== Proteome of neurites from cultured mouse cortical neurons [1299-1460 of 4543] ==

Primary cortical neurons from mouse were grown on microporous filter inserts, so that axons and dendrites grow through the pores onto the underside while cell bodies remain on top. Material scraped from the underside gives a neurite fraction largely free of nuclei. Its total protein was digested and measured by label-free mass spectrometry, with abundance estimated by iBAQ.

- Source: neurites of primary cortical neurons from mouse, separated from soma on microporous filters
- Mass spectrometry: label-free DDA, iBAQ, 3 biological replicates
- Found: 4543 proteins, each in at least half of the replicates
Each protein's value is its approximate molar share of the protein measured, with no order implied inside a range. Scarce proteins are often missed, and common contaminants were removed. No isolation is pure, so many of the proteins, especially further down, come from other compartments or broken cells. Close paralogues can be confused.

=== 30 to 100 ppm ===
Abhd12 (Lysophosphatidylserine lipase ABHD12) [Q99LR1]: annotated in: endoplasmic reticulum and mitochondrion; Abraxas2 (BRISC complex subunit Abraxas 2) [Q3TCJ1]: annotated in: cytoplasm and nucleus; Acaa2 (3-ketoacyl-CoA thiolase, mitochondrial) [Q8BWT1]: annotated in: mitochondrion; Acsl1 (Long-chain-fatty-acid--CoA ligase 1) [P41216]: annotated in: mitochondrion and peroxisome; Adrm1 (Proteasomal ubiquitin receptor ADRM1) [Q9JKV1]: annotated in: cytoplasm and nucleus; Agfg2 (Arf-GAP domain and FG repeat-containing protein 2) [Q80WC7]; Aip (AH receptor-interacting protein) [O08915]: annotated in: cytoplasm; Ak3 (GTP:AMP phosphotransferase AK3, mitochondrial) [Q9WTP7]: annotated in: mitochondrion; Aldh1b1 (Aldehyde dehydrogenase X, mitochondrial) [Q9CZS1]: annotated in: mitochondrion; Anxa5 (Annexin A5) [P48036]; Anxa6 (Annexin A6) [P14824]: annotated in: cytoplasm and melanosome; Arcn1 (Coatomer subunit delta) [Q5XJY5]: annotated in: cytoplasm and Golgi; Arhgap44 (Rho GTPase-activating protein 44) [Q5SSM3]: annotated in: cell projection and dendritic spine; Arpp19 (cAMP-regulated phosphoprotein 19) [P56212]: annotated in: cytoplasm; Asrgl1 (Isoaspartyl peptidase/L-asparaginase) [Q8C0M9]: annotated in: cytoplasm; Astn1 (Astrotactin-1) [Q61137]: annotated in: cell membrane and perikaryon; Atad1 (Outer mitochondrial transmembrane helix translocase) [Q9D5T0]: annotated in: mitochondrion and peroxisome; Atad3a (ATPase family AAA domain-containing protein 3A) [Q925I1]: annotated in: mitochondrion; Atg5 (Autophagy protein 5) [Q99J83]: annotated in: cytoplasm and preautophagosomal structure membrane; Atp1b2 (Sodium/potassium-transporting ATPase subunit beta-2) [P14231]: annotated in: cell membrane; Babam2 (BRISC and BRCA1-A complex member 2) [Q8K3W0]: annotated in: cytoplasm and nucleus.
Bloc1s2 (Biogenesis of lysosome-related organelles complex 1 subunit 2) [Q9CWG9]: annotated in: cytoplasm and cytoskeleton; Blvra (Biliverdin reductase A) [Q9CY64]: annotated in: cytoplasm and cytosol; Bzw1 (eIF5-mimic protein 2) [Q9CQC6]; Cacng8 (Voltage-dependent calcium channel gamma-8 subunit) [Q8VHW2]: annotated in: cell membrane and postsynaptic density membrane; Caskin1 (Caskin-1) [Q6P9K8]: annotated in: cytoplasm; Cdipt (CDP-diacylglycerol--inositol 3-phosphatidyltransferase) [Q8VDP6]: annotated in: endoplasmic reticulum and cell membrane; Cep170 (Centrosomal protein of 170 kDa) [Q6A065]: annotated in: cytoplasm and cytoskeleton; Chgb (Secretogranin-1) [P16014]: annotated in: secreted; Chmp1b2/Chmp1b1 (Charged multivesicular body protein 1B2) [Q9CQD4]: annotated in: cytoplasm and cytosol; Chmp6 (Charged multivesicular body protein 6) [P0C0A3]: annotated in: endomembrane system and endosome membrane; Clpp (ATP-dependent Clp protease proteolytic subunit, mitochondrial) [O88696]: annotated in: mitochondrion; Clptm1 (Putative lipid scramblase CLPTM1) [Q8VBZ3]: annotated in: membrane; Commd3 (COMM domain-containing protein 3) [Q63829]: annotated in: cytoplasm and nucleus; Commd9 (COMM domain-containing protein 9) [Q8K2Q0]: annotated in: nucleus and cytoplasmic vesicle; Copz1 (Coatomer subunit zeta-1) [P61924]: annotated in: cytoplasm and Golgi; Crkl (Crk-like protein) [P47941]; Crtac1 (Cartilage acidic protein 1) [Q8R555]: annotated in: secreted and extracellular space; Csk (Tyrosine-protein kinase CSK) [P41241]: annotated in: cytoplasm and cell membrane; Csnk1a1 (Casein kinase I isoform alpha) [Q8BK63]: annotated in: cytoplasm and cytoskeleton; Ctps1 (CTP synthase 1) [P70698]: annotated in: cytoplasm and cytosol; Cul1 (Cullin-1) [Q9WTX6].
Cul5 (Cullin-5) [Q9D5V5]: annotated in: nucleus; Cyb5r1 (NADH-cytochrome b5 reductase 1) [Q9DB73]: annotated in: membrane; Cygb (Cytoglobin) [Q9CX80]: annotated in: cytoplasm and nucleus; Ddx1 (ATP-dependent RNA helicase DDX1) [Q91VR5]: annotated in: nucleus and cytoplasm; Diras1 (GTP-binding protein Di-Ras1) [Q91Z61]: annotated in: cell membrane; Dlgap4 (Disks large-associated protein 4) [B1AZP2]: annotated in: membrane; Dnajb1 (DnaJ homolog subfamily B member 1) [Q9QYJ3]: annotated in: cytoplasm and nucleus; Dnm1 (Dynamin-1) [A0A0J9YUN4]; Eif3j1/Eif3j2 (Eukaryotic translation initiation factor 3 subunit J-A) [Q3UGC7]: annotated in: cytoplasm; Elp1 (Elongator complex protein 1) [Q7TT37]: annotated in: cytoplasm and nucleus; Erp44 (Endoplasmic reticulum resident protein 44) [Q9D1Q6]: annotated in: endoplasmic reticulum; Ethe1 (Persulfide dioxygenase ETHE1, mitochondrial) [Q9DCM0]: annotated in: cytoplasm and nucleus; Exoc2 (Exocyst complex component 2) [Q9D4H1]: annotated in: midbody and midbody ring; Fabp7 (Fatty acid-binding protein, brain) [P51880]: annotated in: cytoplasm; Fam162a (Protein FAM162A) [Q9D6U8]: annotated in: mitochondrion; Fez1 (Fasciculation and elongation protein zeta-1) [Q8K0X8]: annotated in: cytoplasm and cytoskeleton; Fkbp3 (Peptidyl-prolyl cis-trans isomerase FKBP3) [Q62446]: annotated in: nucleus; Fnta (Protein farnesyltransferase/geranylgeranyltransferase type-1 subunit alpha) [Q61239]; Fth1 (Ferritin heavy chain) [P09528]: annotated in: cytoplasm and cytoplasmic vesicle; Gabarapl1 (Gamma-aminobutyric acid receptor-associated protein-like 1) [Q8R3R8]: annotated in: cytoplasmic vesicle and autophagosome; Gclm (Glutamate--cysteine ligase regulatory subunit) [O09172].
Get4 (Golgi to ER traffic protein 4 homolog) [Q9D1H7]: annotated in: cytoplasm and cytosol; Gipc1 (PDZ domain-containing protein GIPC1) [Q9Z0G0]: annotated in: cytoplasm and membrane; Glul (Glutamine synthetase) [P15105]: annotated in: cytoplasm and cytosol; Gnl1 (Guanine nucleotide-binding protein-like 1) [P36916]; GOLGA7B (Golgin subfamily A member 7B) [Q9D428]: annotated in: cell membrane and Golgi; Gpc2 (Glypican-2) [Q8BKV1]: annotated in: cell membrane and secreted; Gstp1 (Glutathione S-transferase P 1) [P19157]: annotated in: cytoplasm and mitochondrion; Hapln1 (Hyaluronan and proteoglycan link protein 1) [Q9QUP5]: annotated in: secreted and extracellular space; Hint3 (Adenosine 5'-monophosphoramidase HINT3) [Q9CPS6]: annotated in: cytoplasm and nucleus; Hip1 (Huntingtin-interacting protein 1) [Q8VD75]: annotated in: cytoplasm and nucleus; Hmgcl (Hydroxymethylglutaryl-CoA lyase, mitochondrial) [P38060]: annotated in: mitochondrion and peroxisome; Idh2 (Isocitrate dehydrogenase [NADP], mitochondrial) [P54071]: annotated in: mitochondrion; Impdh2 (Inosine-5'-monophosphate dehydrogenase 2) [P24547]: annotated in: cytoplasm and nucleus; Ipo4 (Importin-4) [Q8VI75]: annotated in: cytoplasm and nucleus; Itm2b (Integral membrane protein 2B) [O89051]: annotated in: Golgi and cell membrane; Itsn1 (Intersectin-1) [Q9Z0R4]: annotated in: endomembrane system and synapse; Katnb1 (Katanin p80 WD40 repeat-containing subunit B1) [Q8BG40]: annotated in: cytoplasm and cytoskeleton; Kif21a (Kinesin-like protein KIF21A) [Q9QXL2]: annotated in: cytoplasm and cytoskeleton; Kif3b (Kinesin-like protein KIF3B) [Q61771]: annotated in: cytoplasm and cytoskeleton; Kifap3 (Kinesin-associated protein 3) [P70188]; Lamp1 (Lysosome-associated membrane glycoprotein 1) [P11438]: annotated in: lysosome and endosome membrane.
Lamtor2 (Ragulator complex protein LAMTOR2) [Q9JHS3]: annotated in: late endosome membrane and lysosome; Lamtor3 (Ragulator complex protein LAMTOR3) [O88653]: annotated in: late endosome membrane; Lin7a (Protein lin-7 homolog A) [Q8JZS0]: annotated in: cell membrane and basolateral cell membrane; Micos10 (MICOS complex subunit Mic10) [Q7TNS2]: annotated in: mitochondrion; Micu1 (Calcium uptake protein 1, mitochondrial) [Q8VCX5]: annotated in: mitochondrion; Mien1 (Migration and invasion enhancer 1) [Q9CQ86]: annotated in: cytoplasm and cytosol; Mpdu1 (Mannose-P-dolichol utilization defect 1 protein) [Q9R0Q9]: annotated in: membrane; Mras (Ras-related protein M-Ras) [O08989]: annotated in: cell membrane; Mvb12b (Multivesicular body subunit 12B) [Q6KAU4]: annotated in: endosome and late endosome membrane; Nae1 (NEDD8-activating enzyme E1 regulatory subunit) [Q8VBW6]: annotated in: cell membrane; Nav1 (Neuron navigator 1) [Q8CH77]: annotated in: cytoplasm and cytoskeleton; Nceh1 (Neutral cholesterol ester hydrolase 1) [Q8BLF1]: annotated in: cell membrane and microsome; Ndel1 (Nuclear distribution protein nudE-like 1) [Q9ERR1]: annotated in: cytoplasm and cytoskeleton; Ndufa3 (NADH dehydrogenase [ubiquinone] 1 alpha subcomplex subunit 3) [Q9CQ91]: annotated in: mitochondrion; Ndufb6 (NADH dehydrogenase [ubiquinone] 1 beta subcomplex subunit 6) [Q3UIU2]: annotated in: mitochondrion; Nrdc (Nardilysin) [Q8BHG1]: annotated in: mitochondrion and cell projection; Nudt11/Nudt10 (Diphosphoinositol polyphosphate phosphohydrolase 3-beta) [P0C028]: annotated in: cytoplasm; Pak5 (Serine/threonine-protein kinase PAK 5) [Q8C015]: annotated in: mitochondrion and cytoplasm; Pclo (Protein piccolo) [Q9QYX7]: annotated in: presynaptic active zone; Pcp4 (Calmodulin regulator protein PCP4) [P63054]; Pgm3 (Phosphoacetylglucosamine mutase) [Q9CYR6].
Pi4ka (Phosphatidylinositol 4-kinase alpha) [E9Q3L2]: annotated in: cytoplasm and cell membrane; Plcg1 (1-phosphatidylinositol 4,5-bisphosphate phosphodiesterase gamma-1) [Q62077]: annotated in: cell projection and lamellipodium; Ppp1r21 (Protein phosphatase 1 regulatory subunit 21) [Q3TDD9]: annotated in: early endosome; Ppp2r5c (Serine/threonine-protein phosphatase 2A 56 kDa regulatory subunit gamma isoform) [Q60996]: annotated in: nucleus and chromosome; Prelp (Prolargin) [Q9JK53]: annotated in: secreted and extracellular space; Prpsap1 (Phosphoribosyl pyrophosphate synthase-associated protein 1) [Q9D0M1]; Prxl2a (Peroxiredoxin-like 2A) [Q9CYH2]: annotated in: cytoplasm and secreted; Psd3 (Pleckstrin and Sec7 domain containing 3) [E9PUC5]; Psmc3 (26S proteasome regulatory subunit 6A) [O88685]: annotated in: cytoplasm and nucleus; Psmg1 (Proteasome assembly chaperone 1) [Q9JK23]: annotated in: cytoplasm and endoplasmic reticulum; Ptma (Prothymosin alpha) [P26350]: annotated in: nucleus; Ptp4a2 (Protein tyrosine phosphatase type IVA 2) [O70274]: annotated in: cell membrane and early endosome; Rab22a (Ras-related protein Rab-22A) [P35285]: annotated in: endosome membrane and cell membrane; Rab31 (Ras-related protein Rab-31) [Q921E2]: annotated in: early endosome and Golgi; Rabggta (Geranylgeranyl transferase type-2 subunit alpha) [Q9JHK4]; Ralb (Ras-related protein Ral-B) [Q9JIW9]: annotated in: cell membrane and midbody; Rfk (Riboflavin kinase) [Q8CFV9]: annotated in: cytoplasm; Rnpep (Aminopeptidase B) [Q8VCT3]: annotated in: secreted; Rpl31 (Large ribosomal subunit protein eL31) [P62900]: annotated in: cytoplasm; Rps12 (Small ribosomal subunit protein eS12) [P63323]: annotated in: nucleus and nucleolus; Rps14 (Small ribosomal subunit protein uS11) [P62264]: annotated in: cytoplasm and nucleus.
Rps17 (Small ribosomal subunit protein eS17) [P63276]: annotated in: cytoplasm and nucleus; Rps5 (Small ribosomal subunit protein uS7) [P97461]: annotated in: cytoplasm and nucleus; RTRAF (RNA transcription, translation and transport factor protein) [Q9CQE8]: annotated in: nucleus and cytoplasm; Ruvbl2 (RuvB-like 2) [Q9WTM5]: annotated in: nucleus and nucleoplasm; Scai (Protein SCAI) [Q8C8N2]: annotated in: membrane and nucleus; Scg5 (Neuroendocrine protein 7B2) [P12961]: annotated in: secreted; Scn2b (Sodium channel regulatory subunit beta-2) [Q56A07]: annotated in: cell membrane and cell projection; Scyl2 (SCY1-like protein 2) [Q8CFE4]: annotated in: cytoplasmic vesicle and clathrin-coated vesicle; Sec13 (Protein SEC13 homolog) [Q9D1M0]: annotated in: cytoplasmic vesicle and copii-coated vesicle membrane; Slc25a46 (Mitochondrial outer membrane protein SLC25A46) [Q9CQS4]: annotated in: mitochondrion; Slc27a4 (Long-chain fatty acid transport protein 4) [Q91VE0]: annotated in: endoplasmic reticulum; Sms (Spermine synthase) [P97355]; Snrpd1 (Small nuclear ribonucleoprotein Sm D1) [P62315]: annotated in: cytoplasm and cytosol; Snx1 (Sorting nexin-1) [Q9WV80]: annotated in: endosome membrane and Golgi; Stk39 (STE20/SPS1-related proline-alanine-rich protein kinase) [Q9Z1W9]: annotated in: cytoplasm and nucleus; Stoml2 (Stomatin-like protein 2, mitochondrial) [Q99JB2]: annotated in: cell membrane and mitochondrion; Stxbp5 (Syntaxin-binding protein 5) [Q8K400]: annotated in: cytoplasm and cell membrane; Syt11 (Synaptotagmin-11) [Q9R0N3]: annotated in: cytoplasmic vesicle membrane and perikaryon; Syt5 (Synaptotagmin-5) [Q9R0N5]: annotated in: cytoplasmic vesicle and secretory vesicle; Tars1 (Threonine--tRNA ligase 1, cytoplasmic) [Q9D0R2]: annotated in: cytoplasm; Tbc1d10b (TBC1 domain family member 10B) [Q8BHL3]: annotated in: cytoplasm.
Tes (Testin) [P47226]: annotated in: cytoplasm and cell junction; Timm10 (Mitochondrial import inner membrane translocase subunit Tim10) [P62073]: annotated in: mitochondrion; Timm50 (Mitochondrial import inner membrane translocase subunit TIM50) [Q9D880]: annotated in: mitochondrion; Tnik (Traf2 and NCK-interacting protein kinase) [P83510]: annotated in: nucleus and cytoplasm; Tomm40 (Mitochondrial import receptor subunit TOM40 homolog) [Q9QYA2]: annotated in: mitochondrion; Tpm4 (Tropomyosin alpha-4 chain) [Q6IRU2]: annotated in: cytoplasm and cytoskeleton; Trap1 (Heat shock protein 75 kDa, mitochondrial) [Q9CQN1]: annotated in: mitochondrion; Triap1 (TP53-regulated inhibitor of apoptosis 1) [Q9D8Z2]: annotated in: mitochondrion; Tsnax (Translin-associated protein X) [Q9QZE7]: annotated in: cytoplasm and perinuclear region; Ubqln4 (Ubiquilin-4) [Q99NB8]: annotated in: nucleus and cytoplasm; Uchl5 (Ubiquitin carboxyl-terminal hydrolase isozyme L5) [Q9WUP7]: annotated in: cytoplasm and nucleus; Vps36 (Vacuolar protein-sorting-associated protein 36) [Q91XD6]: annotated in: cytoplasm and endosome; Vps51 (Vacuolar protein sorting-associated protein 51 homolog) [Q3UVL4]: annotated in: Golgi and recycling endosome; Vps52 (Vacuolar protein sorting-associated protein 52 homolog) [Q8C754]: annotated in: Golgi and endosome membrane; Wasf3 (Actin-binding protein WASF3) [Q8VHI6]: annotated in: cytoplasm and cytoskeleton.